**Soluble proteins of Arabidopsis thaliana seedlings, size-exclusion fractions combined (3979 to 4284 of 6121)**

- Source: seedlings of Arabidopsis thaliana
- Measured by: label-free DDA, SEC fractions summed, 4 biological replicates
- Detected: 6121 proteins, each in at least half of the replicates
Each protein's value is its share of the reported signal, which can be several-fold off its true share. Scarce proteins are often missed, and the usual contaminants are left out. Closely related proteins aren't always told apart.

Ras-related protein RABA5a (RABA5A): 3 ppm; Alternative NAD(P)H-ubiquinone oxidoreductase C1, chloroplastic/mitochondrial (NDC1): 3 ppm; GDSL esterase/lipase At1g28570 (At1g28570): 3 ppm; Omega-hydroxypalmitate O-feruloyl transferase (HHT1): 3 ppm; Organelle RRM domain-containing protein 6, chloroplastic (ORRM6): 3 ppm; Serine/threonine-protein phosphatase PP1 isozyme 9 (TOPP9): 3 ppm; Phosphoglycerate mutase family protein (At5g62840): 3 ppm; Transcription initiation factor IIA subunit 2 (TFIIA-S): 2.9 ppm.
Actin-like ATPase superfamily protein (At1g30540): 2.9 ppm; Polyketide cyclase/dehydrase and lipid transport superfamily protein (At4g32870): 2.9 ppm; MMS19 nucleotide excision repair protein homolog (MMS19): 2.9 ppm; Mitochondrial glycoprotein family protein (At3g55605): 2.9 ppm; UDP-glycosyltransferase 72E2 (UGT72E2): 2.9 ppm; Secretory carrier-associated membrane protein 3 (SCAMP3): 2.9 ppm; transcription regulators (At3g47610): 2.9 ppm; Cytoplasmic 60S subunit biogenesis factor REI1 homolog 1 (REIL1): 2.9 ppm.
Oleosin 20.3 kDa (OL2): 2.9 ppm; Ribosomal protein L12/ ATP-dependent Clp protease adaptor protein ClpS family protein (At4g37660): 2.9 ppm; cytochrome P450, family 706, subfamily A, polypeptide 1 (AT4G22690): 2.9 ppm; Peter Pan-like protein (PPAN): 2.9 ppm; PLASMODESMATA CALLOSE-BINDING PROTEIN 1 (PDCB1): 2.9 ppm; IAA-amino acid hydrolase ILR1-like 2 (ILL2): 2.9 ppm; Splicing factor, CC1-like (AT2G16940): 2.9 ppm; GTP binding (At5g65960): 2.9 ppm.
Protein FLUORESCENT IN BLUE LIGHT, chloroplastic (FLU): 2.9 ppm; Adenine phosphoribosyltransferase 5 (APT5): 2.9 ppm; Protein SHORT ROOT IN SALT MEDIUM 1 (RSA1): 2.8 ppm; Ribosome biogenesis protein WDR12 homolog (WDR12): 2.8 ppm; Glutathione S-transferase F11 (GSTF11): 2.8 ppm; Uncharacterized protein At1g32220, chloroplastic (At1g32220): 2.8 ppm; Beta-galactosidase 9 (BGAL9): 2.8 ppm; saposin B domain-containing protein (At5g01800): 2.8 ppm.
Family of unknown function (DUF662) (AT2G36410): 2.8 ppm; UDP-glycosyltransferase 79B8 (UGT79B8): 2.8 ppm; Double-stranded RNA-binding domain (DsRBD)-containing protein (AT4G00420.1): 2.8 ppm; Fasciclin-like arabinogalactan protein 15 (FLA15): 2.8 ppm; ACT domain-containing protein ACR3 (ACR3): 2.8 ppm; DNA-directed RNA polymerase II subunit 7 (NRPB7): 2.8 ppm; tRNA/rRNA methyltransferase (SpoU) family protein (At4g15520): 2.8 ppm; Elongator complex protein 4 (ELP4): 2.8 ppm.
C-CAP/cofactor C-like domain-containing protein (AT2G42230): 2.8 ppm; Exosome complex exonuclease RRP44 homolog A (RRP44A): 2.8 ppm; Pectin acetylesterase 11 (PAE11): 2.8 ppm; copper ion binding (AT4G05400): 2.8 ppm; Probable NAD(P)H dehydrogenase (quinone) FQR1-like 1 (At4g27270): 2.8 ppm; Probable pre-mRNA-splicing factor ATP-dependent RNA helicase DEAH4 (At1g27900): 2.8 ppm; Pentatricopeptide repeat-containing protein At3g04760, chloroplastic (At3g04760): 2.8 ppm; mitochondrial ribosomal protein L11 (AT4G35490.1): 2.8 ppm.
Pseudouridine synthase family protein (At1g09800): 2.8 ppm; Ribosomal RNA small subunit methyltransferase (DIM1A): 2.8 ppm; Class I peptide chain release factor (AT1G62850): 2.8 ppm; Rho-N domain-containing protein 1, chloroplastic (RHON1): 2.8 ppm; Protein PLASTID TRANSCRIPTIONALLY ACTIVE 16, chloroplastic (PTAC16): 2.7 ppm; 2-oxoglutarate (2OG) and Fe(II)-dependent oxygenase superfamily protein (At1g14120): 2.7 ppm; Vesicle-associated membrane protein 714 (VAMP714): 2.7 ppm; Oleosin 5 (At3g01570): 2.7 ppm.
cell wall-plasma membrane linker protein (AT3G22120): 2.7 ppm; Small ribosomal subunit protein uS7m (RPS7): 2.7 ppm; Probable pectate lyase 8 (At3g07010): 2.7 ppm; NADPH--cytochrome P450 reductase 2 (ATR2): 2.7 ppm; Pathogenesis-related protein 5 (At1g75040): 2.7 ppm; Blue copper protein (BCB): 2.7 ppm; Peptidyl-tRNA hydrolase II (PTH2) family protein (AT5G10700.1): 2.7 ppm; UDP-glycosyltransferase 84A4 (UGT84A4): 2.7 ppm.
Lon protease homolog 2, peroxisomal (LON2): 2.7 ppm; Phosphoglycerate mutase-like protein 2 (At1g58280): 2.7 ppm; Molybdopterin synthase sulfur carrier subunit (At4g10100): 2.7 ppm; Ras-related protein RABA2c (RABA2C/RABA2B): 2.7 ppm; Probable protein arginine N-methyltransferase 1.2 (PRMT12): 2.7 ppm; Protein kinase superfamily protein (At2g40980): 2.7 ppm; L-2-hydroxyglutarate dehydrogenase, mitochondrial (L2HGDH): 2.7 ppm; methyltransferases (At3g26410): 2.7 ppm.
Nuclear pore complex protein NUP205 (NUP205): 2.7 ppm; Non-specific lipid-transfer protein 6 (LTP6): 2.7 ppm; PTI1-like tyrosine-protein kinase 2 (PTI12): 2.7 ppm; unknown protein (At3g27050): 2.7 ppm; EH domain-containing protein 1 (EHD1): 2.7 ppm; CTLH domain-containing protein (At5g66810): 2.7 ppm; Small ribosomal subunit protein bS16m/bS16c (RPS16-2): 2.7 ppm; HXXXD-type acyl-transferase family protein (At5g02890): 2.7 ppm.
AUGMIN subunit 4 (AUG4): 2.6 ppm; PHD finger protein ALFIN-LIKE 2 (AL2): 2.6 ppm; La-related protein 1C (LARP1C): 2.6 ppm; NAD(P)-linked oxidoreductase superfamily protein (At2g21260): 2.6 ppm; SNF1-related protein kinase regulatory subunit beta-2 (KINB2): 2.6 ppm; Mediator-associated protein 3 (At5g42060): 2.6 ppm; Dual specificity phosphatase Cdc25 (CDC25): 2.6 ppm; Beta-galactosidase 12 (BGAL12): 2.6 ppm.
NADPH-dependent aldehyde reductase 2, chloroplastic (ChlADR2): 2.6 ppm; Probable protein phosphatase 2C 26 (At2g30170): 2.6 ppm; transducin family protein / WD-40 repeat family protein (At3g21540): 2.6 ppm; 16 kDa phloem protein 1 (PP16-1): 2.6 ppm; Ribosomal protein L22p/L17e family protein (AT4G28360): 2.6 ppm; HSP20-like chaperones superfamily protein (At1g76780): 2.6 ppm; Peroxidase 42 (PER42): 2.6 ppm; Protein EXORDIUM-like 4 (EXL4): 2.6 ppm.
alpha/beta-Hydrolases superfamily protein (AT5G65400.1): 2.6 ppm; tRNA modification GTPase, putative (At1g78010): 2.6 ppm; AP-5 complex subunit mu (AP5M): 2.6 ppm; Histone-lysine N-methyltransferase ASHR1 (ASHR1): 2.6 ppm; Flavin mononucleotide hydrolase 1, chloroplatic (FHY1): 2.6 ppm; Probable ribosome biogenesis protein RLP24 (RPL24C): 2.6 ppm; tRNA (guanine(37)-N(1))-methyltransferase 2 (At4g27340): 2.6 ppm; Protein MOR1 (MOR1): 2.6 ppm.
Coiled-coil domain-containing protein SCD2 (SCD2): 2.6 ppm; Serine carboxypeptidase-like 34 (SCPL34): 2.6 ppm; Plant invertase/pectin methylesterase inhibitor superfamily protein (At3g62820): 2.6 ppm; Nuclear poly(A) polymerase 1 (PAPS1): 2.6 ppm; Probable protein phosphatase 2C 58 (At4g28400): 2.6 ppm; Acyl-coenzyme A oxidase 2, peroxisomal (ACX2): 2.6 ppm; FUNCTIONS IN: molecular_function unknown (AT3G28760): 2.6 ppm; Ubiquitin-conjugating enzyme E2 variant 1A (UEV1A): 2.6 ppm.
KOW domain-containing protein (At5g23535): 2.6 ppm; Mitogen-activated protein kinase 8 (MPK8): 2.6 ppm; Thymidine kinase b (TK1B): 2.6 ppm; BAHD acyltransferase BIA1 (BIA1): 2.6 ppm; Peptidyl-prolyl cis-trans isomerase CYP19-3 (CYP19-3): 2.5 ppm; KH domain-containing protein At2g38610 (At2g38610): 2.5 ppm; TatD related DNase (At3g03500): 2.5 ppm; decoy (AT1G14620): 2.5 ppm.
NifU-like protein 5, mitochondrial (NIFU5): 2.5 ppm; 1-aminocyclopropane-1-carboxylate oxidase homolog 5 (2A6): 2.5 ppm; Small ribosomal subunit protein uS5w (RPS2D): 2.5 ppm; Multiple C2 domain and transmembrane region protein 5 (MCTP5): 2.5 ppm; Trehalase (TRE1): 2.5 ppm; DENN domain and WD repeat-containing protein SCD1 (SCD1): 2.5 ppm; Peptidyl-prolyl cis-trans isomerase FKBP19, chloroplastic (FKBP19): 2.5 ppm; unknown protein (At1g16210): 2.5 ppm.
Serine/threonine-protein phosphatase PP2A-5 catalytic subunit (PP2A5): 2.5 ppm; CRM-domain containing factor CFM3B, chloroplastic (CFM3B): 2.5 ppm; glucose-inhibited division family A protein (At2g13440): 2.5 ppm; Aluminium induced protein with YGL and LRDR motifs (AT3G15450): 2.5 ppm; Pectin acetylesterase 9 (PAE9): 2.5 ppm; Type IV inositol polyphosphate 5-phosphatase 3 (IP5P3): 2.5 ppm; Germin-like protein subfamily 1 member 11 (At5g38940/At5g38930): 2.5 ppm; unknown protein (AT4G39420): 2.5 ppm.
1,4-alpha-glucan-branching enzyme 3, chloroplastic/amyloplastic (SBE3): 2.5 ppm; Nuclear pore complex protein NUP133 (NUP133): 2.5 ppm; pleckstrin homology (PH) domain-containing protein (AT4G17140.1): 2.5 ppm; Mitochondrial fission 1 protein B (FIS1B): 2.5 ppm; Protein EXORDIUM (EXO): 2.5 ppm; Nuclear pore complex protein NUP50B (NUP50B): 2.5 ppm; Polyketide cyclase/dehydrase and lipid transport superfamily protein (At3g26460): 2.5 ppm; Profilin-4 (PRF4): 2.5 ppm.
RNA pseudouridine synthase 7 (At5g51140): 2.5 ppm; ATP-dependent 6-phosphofructokinase 3 (PFK3): 2.4 ppm; Integral membrane Yip1 family protein (At3g05280): 2.4 ppm; Uncharacterized protein At4g37920 (At4g37920): 2.4 ppm; Kinesin-like protein KIN-5C (KIN5C): 2.4 ppm; Non-specific lipid transfer protein GPI-anchored 17 (LTPG17): 2.4 ppm; myosin heavy chain-related (At1g64330): 2.4 ppm; Putative tRNA pseudouridine synthase (At2g30320): 2.4 ppm.
Jacalin-related lectin 44 (JAL44/JAL43/JAL16): 2.4 ppm; Protein OVEREXPRESSOR OF CATIONIC PEROXIDASE 3 (OCP3): 2.4 ppm; bZIP transcription factor 18 (BZIP18): 2.4 ppm; THO complex subunit 2 (THO2): 2.4 ppm; Probable ADP-ribosylation factor GTPase-activating protein AGD14 (AGD14): 2.4 ppm; Alpha-galactosidase 2 (AGAL2): 2.4 ppm; Kinesin-like protein KIN-13B (KIN13B): 2.4 ppm; unknown protein (At1g30880): 2.4 ppm.
Large ribosomal subunit protein uL22z (RPL17A): 2.4 ppm; Pre-mRNA-splicing factor ATP-dependent RNA helicase DEAH10 (RID1): 2.4 ppm; Glucan endo-1,3-beta-glucosidase 13 (At5g56590): 2.4 ppm; Uncharacterized GPI-anchored protein At5g19240 (At5g19240): 2.4 ppm; ankyrin repeat family protein (AT5G65860): 2.4 ppm; Protein CENTRORADIALIS-like (CEN): 2.4 ppm; Vacuolar protein sorting-associated protein 2 homolog 1 (VPS2.1): 2.4 ppm; PPPDE putative thiol peptidase family protein (At4g25660): 2.4 ppm.
AP-2 complex subunit alpha-1 (ALPHA-ADR): 2.4 ppm; Protein ENHANCED PSEUDOMONAS SUSCEPTIBILITY 1 (EPS1): 2.4 ppm; Mitochondrial ribosomal protein L27 (AT5G40080): 2.4 ppm; Chlorophyll a-b binding protein CP26, chloroplastic (LHCB5): 2.4 ppm; Protein kinase superfamily protein (AT1G73460): 2.3 ppm; 18S rRNA (guanine-N(7))-methyltransferase RID2 (RID2): 2.3 ppm; Exocyst complex component SEC15A (SEC15A): 2.3 ppm; Protein NUCLEAR FUSION DEFECTIVE 2 (NFD2): 2.3 ppm.
Notchless protein homolog (NLE1): 2.3 ppm; formyltransferase, putative (At1g66520): 2.3 ppm; Jacalin-related lectin 5 (JAL5): 2.3 ppm; Bifunctional UDP-glucose 4-epimerase and UDP-xylose 4-epimerase 3 (UGE3): 2.3 ppm; Protein SEH1 (SEH1): 2.3 ppm; Translation initiation factor SUI1 family protein (At5g11900): 2.3 ppm; Rieske (2Fe-2S) domain-containing protein (At1g71500): 2.3 ppm; Glycoprotein membrane precursor GPI-anchored (At1g54860): 2.3 ppm.
Ubiquitin-related modifier 1 homolog 1 (URM1-1): 2.3 ppm; Peroxidase 37 (PER37): 2.3 ppm; Ras-related protein RABB1b (RABB1B): 2.3 ppm; Probable 2-carboxy-D-arabinitol-1-phosphatase (At5g22620): 2.3 ppm; Subtilisin-like protease SBT1.5 (SBT1.5): 2.3 ppm; Acireductone dioxygenase 1 (ARD1): 2.3 ppm; Geranylgeranyl transferase type-1 subunit beta (GGB): 2.3 ppm; Autophagy-related protein 16 (ATG16): 2.3 ppm.
Polygalacturonase inhibitor 1 (PGIP1): 2.3 ppm; UDP-glycosyltransferase 71C2 (UGT71C2): 2.3 ppm; NADPH--cytochrome P450 reductase 1 (ATR1): 2.3 ppm; Mitochondrial outer membrane protein porin 1 (VDAC1): 2.3 ppm; Amine oxidase [copper-containing] gamma 2 (CuAOgamma2): 2.3 ppm; ARM repeat superfamily protein (AT3G17340): 2.3 ppm; mRNA-decapping enzyme subunit 2 (DCP2): 2.3 ppm; Cycloartenol-C-24-methyltransferase (SMT1): 2.3 ppm.
D-alanine--D-alanine ligase family (AT3G08840): 2.3 ppm; DNA replication licensing factor MCM5 (MCM5): 2.3 ppm; 23.6 kDa heat shock protein, mitochondrial (HSP23.6): 2.3 ppm; Adrenodoxin-like protein 1, mitochondrial (MFDX1): 2.3 ppm; Probable pectinesterase/pectinesterase inhibitor 61 (PME61): 2.3 ppm; Nuclear pore complex protein NUP96 (NUP96): 2.3 ppm; Magnesium-protoporphyrin IX monomethyl ester [oxidative] cyclase, chloroplastic (CRD1): 2.3 ppm; Tocopherol cyclase, chloroplastic (VTE1): 2.3 ppm.
ankyrin repeat family protein (At5g12320): 2.3 ppm; Vicilin-like seed storage protein At4g36700 (At4g36700): 2.3 ppm; Probable RNA 3'-terminal phosphate cyclase-like protein (At5g22100): 2.2 ppm; Probable ribose-5-phosphate isomerase 2 (RPI2): 2.2 ppm; Phenazine biosynthesis PhzC/PhzF protein (At1g03210): 2.2 ppm; Retinoblastoma-related protein 1 (RBR1): 2.2 ppm; Secretory carrier-associated membrane protein 4 (SCAMP4): 2.2 ppm; Surfeit locus protein 2 (SURF2) (AT5G14440): 2.2 ppm.
YTH domain-containing protein ECT1 (ECT1): 2.2 ppm; NAD(P)H-quinone oxidoreductase subunit O, chloroplastic (ndhO): 2.2 ppm; Peroxidase superfamily protein (AT1G05250.1): 2.2 ppm; unknown protein (At2g03420): 2.2 ppm; Mannosyl-oligosaccharide 1,2-alpha-mannosidase MNS2 (MNS2): 2.2 ppm; Ankyrin repeat domain-containing protein, chloroplastic (AKRP): 2.2 ppm; NADH--cytochrome b5 reductase 1 (CBR1): 2.2 ppm; L-tryptophan--pyruvate aminotransferase 1 (TAA1): 2.2 ppm.
UDP-glycosyltransferase 73C6 (UGT73C6): 2.2 ppm; P-loop containing nucleoside triphosphate hydrolases superfamily protein (At1g06720): 2.2 ppm; Transducin/WD40 repeat-like superfamily protein (At1g10580): 2.2 ppm; Protein of unknown function DUF2359, transmembrane (AT1G70770.2): 2.2 ppm; 2-oxoglutarate (2OG) and Fe(II)-dependent oxygenase superfamily protein (AT4G25300): 2.2 ppm; Ubiquitin carboxyl-terminal hydrolase-related protein (AT3G47910): 2.2 ppm; Ribosomal protein L27 family protein (AT5G15220): 2.2 ppm; Alba DNA/RNA-binding protein (At3g07030): 2.2 ppm.
unknown protein (At2g31410): 2.2 ppm; Tetratricopeptide repeat (TPR)-like superfamily protein (AT3G16760): 2.2 ppm; Nuclear pore complex protein NUP98A (NUP98A): 2.2 ppm; Ubiquitin-conjugating enzyme E2 30 (UBC30): 2.2 ppm; Carboxylesterase 20 (CXE20): 2.2 ppm; AAA-type ATPase family protein (AT1G02890): 2.2 ppm; Serine/threonine-protein phosphatase PP1 isozyme 5 (TOPP5): 2.2 ppm; eukaryotic translation initiation factor-related (AT1G11480): 2.2 ppm.
Protein NAP1 (NAP1): 2.1 ppm; Sterile alpha motif (SAM) domain-containing protein (At5g48680): 2.1 ppm; FUNCTIONS IN: molecular_function unknown (At3g12010): 2.1 ppm; Syntaxin-121 (SYP121): 2.1 ppm; unknown protein (At4g15640): 2.1 ppm; NAD(P)-binding Rossmann-fold superfamily protein (AT3G01980): 2.1 ppm; Transcriptional elongation regulator MINIYO (IYO): 2.1 ppm; Purple acid phosphatase 10 (PAP10): 2.1 ppm.
COMPASS-like H3K4 histone methylase component WDR5A (WDR5A): 2.1 ppm; SKU5-similar 6 (At1g41830): 2.1 ppm; MLP-like protein 165 (MLP165): 2.1 ppm; IAA-amino acid hydrolase ILR1-like 1 (ILL1): 2.1 ppm; Probable NOT transcription complex subunit VIP2 (VIP2): 2.1 ppm; AT2G46900 protein (At2g46900): 2.1 ppm; Paired amphipathic helix protein Sin3-like 2 (SNL2): 2.1 ppm; Allene oxide cyclase 1, chloroplastic (AOC1): 2.1 ppm.
Chaperone protein ClpB1 (CLPB1): 2.1 ppm; DNA binding (AT3G12210): 2.1 ppm; Leucine-rich repeat (LRR) family protein (At1g33600): 2.1 ppm; Golgi SNAP receptor complex member 1-2 (GOS12): 2.1 ppm; Probable S-adenosylmethionine-dependent methyltransferase At5g38100 (At5g38100): 2.1 ppm; unknown protein (AT1G44770): 2.1 ppm; MIF4G domain-containing protein / MA3 domain-containing protein (At1g80930): 2.1 ppm; Probable WRKY transcription factor 4 (WRKY4/WRKY3): 2.1 ppm.
WEB family protein At4g27595, chloroplastic (At4g27595): 2.1 ppm; FUNCTIONS IN: molecular_function unknown (At5g26800): 2.1 ppm; Mov34/MPN/PAD-1 family protein (AT3G06820.1): 2.1 ppm; Probable phosphoinositide phosphatase SAC9 (SAC9): 2.1 ppm; Replication factor C subunit 1 (RFC1): 2.1 ppm; Probable L-cysteine desulfhydrase, chloroplastic (CpNIFS3): 2.1 ppm; Putative RNA polymerase II subunit B1 CTD phosphatase RPAP2 homolog (At5g26760): 2.1 ppm; ATP-dependent protease La (LON) domain protein (At1g75460): 2.1 ppm.
bZIP transcription factor 30 (BZIP30): 2.1 ppm; Alpha,alpha-trehalose-phosphate synthase [UDP-forming] 1 (TPS1): 2.1 ppm; sequence-specific DNA binding transcription factors (At1g43860): 2.1 ppm; Polyadenylate-binding protein 2 (PABN2): 2.1 ppm; unknown protein (AT4G01290): 2.1 ppm; unknown protein (At1g09290): 2.1 ppm; Protein EXORDIUM-like 2 (EXL2): 2 ppm; Protein HIGH CHLOROPHYLL FLUORESCENCE PHENOTYPE 244, chloroplastic (HCF244): 2 ppm.
Mitochondrial outer membrane protein porin 3 (VDAC3): 2 ppm; Mog1/PsbP/DUF1795-like photosystem II reaction center PsbP family protein (At5g27390): 2 ppm; Microtubule-associated protein TORTIFOLIA1 (TOR1): 2 ppm; Eukaryotic translation initiation factor 2B (eIF-2B) family protein (AT1G53900): 2 ppm; Hypoxanthine-guanine phosphoribosyltransferase (AT1G71750): 2 ppm; NEDD8-activating enzyme E1 regulatory subunit AXL (AXL1): 2 ppm; Pentatricopeptide repeat-containing protein At4g31850, chloroplastic (PGR3): 2 ppm; late embryogenesis abundant protein-related / LEA protein-related (At3g19430): 2 ppm.
Dihydroneopterin aldolase 1 (FOLB1): 2 ppm; Reticulon-like protein B2 (RTNLB2): 2 ppm; unknown protein (At1g12830): 2 ppm; LisH and RanBPM domains containing protein (At1g06060): 2 ppm; GDSL esterase/lipase At3g05180 (At3g05180): 2 ppm; Tetratricopeptide repeat (TPR)-like superfamily protein (AT4G08320): 2 ppm; diphthamide synthesis DPH2 family protein (AT5G62030.1): 2 ppm; Transducin/WD40 repeat-like superfamily protein (AT2G37160): 2 ppm.
Jacalin-related lectin 9 (JAL9): 2 ppm; Glutathione S-transferase U21 (GSTU21): 2 ppm; Pumilio homolog 1 (APUM1): 2 ppm; transducin family protein / WD-40 repeat family protein (At4g04940): 2 ppm; WRKY transcription factor 1 (WRKY1): 2 ppm; zinc finger (MYND type) family protein / programmed cell death 2 C-terminal domain-containing protein (At4g02220): 2 ppm; Phosphorylase superfamily protein (AT4G24350): 2 ppm; Isopentenyl phosphate kinase (IPK): 2 ppm.
Polycomb group protein FERTILIZATION-INDEPENDENT ENDOSPERM (FIE): 2 ppm; Transducin/WD40 repeat-like superfamily protein (At1g29320): 2 ppm.